## Small molecules identified on swabs of human lips, tongue and teeth

Swabs were rubbed over the lips, tongue and tooth surfaces of people to collect the small molecules present there, as part of an effort to build a three-dimensional chemical map of the human mouth. Extracts were separated by reversed-phase liquid chromatography and analysed by tandem mass spectrometry in positive ion mode. Compounds were named by matching their fragment spectra to reference libraries, so molecules that ionise poorly in positive mode or lack library spectra are not represented.

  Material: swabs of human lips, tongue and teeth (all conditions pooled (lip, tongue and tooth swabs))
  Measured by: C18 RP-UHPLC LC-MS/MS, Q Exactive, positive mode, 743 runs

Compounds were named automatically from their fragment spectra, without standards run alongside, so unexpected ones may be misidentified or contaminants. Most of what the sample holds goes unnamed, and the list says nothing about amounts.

  Phenylalanine  found in 188 of 743 runs
  N6-Succinyladenosine  found in 101 of 743 runs
  Uric acid  found in 80 of 743 runs
  Histidine  found in 60 of 743 runs

Phenylalanine and histidine are free amino acids that occur in saliva and oral tissues. Uric acid is a major antioxidant in saliva, and N6-succinyladenosine is a purine metabolite found in human body fluids.